ribonucleoside-diphosphate reductase (Rrm2b), Rattus norvegicus [D4ADQ1]

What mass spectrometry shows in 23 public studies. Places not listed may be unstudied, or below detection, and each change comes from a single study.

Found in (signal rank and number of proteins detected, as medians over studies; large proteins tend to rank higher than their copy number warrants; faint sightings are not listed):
  INS-1E cells  #3100 of 10000 (1 study)
  trigeminal ganglion  #2500 of 4800 (1 study)
  RCS cells  #2200 of 3400 (1 study)
  neurointermediate lobe of pituitary  #3300 of 7400 (2 studies, 2300 to 4300)
  heart left ventricle  #2400 of 3600 (2 studies, 2200 to 2600)
  hippocampus  #3100 of 5600 (5 studies, 2200 to 3900)
  kidney  #3500 of 7300 (3 studies, 3200 to 3600)
  nucleus accumbens  #3200 of 5900 (2 studies, 2800 to 3600)
  glomerulus  #3600 of 6200 (1 study)
  frontal cortex  #3900 of 6700 (1 study)
  heart  #3700 of 5700 (2 studies, 2800 to 4600)
  kidney tubules  #3800 of 5900 (1 study)
  NR8383 cells  #4000 of 6000 (1 study)

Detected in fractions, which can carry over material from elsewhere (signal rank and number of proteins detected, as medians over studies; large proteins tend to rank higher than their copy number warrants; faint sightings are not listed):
  INS-1E cells, cytoplasm  #1600 of 6800 (1 study)

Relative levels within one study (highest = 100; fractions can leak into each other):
  fractions of INS-1E cells: cytoplasm 100, whole 41, nucleus 5, membranes 3

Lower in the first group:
  colonic epithelial cells isolated from male Wistar Munich rats; bile acid diet (1% w/w, 10 days) vs control diet: 1.3× (n=5)

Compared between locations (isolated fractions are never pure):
  Rattus norvegicus INS-1E cells; cytoplasm vs total lysate: 1.9× higher (n=3)
  Rattus norvegicus INS-1E cells; membrane fraction vs total lysate: 15× lower (n=3)
  Rattus norvegicus INS-1E cells; nucleus vs total lysate: 9.4× lower (n=3)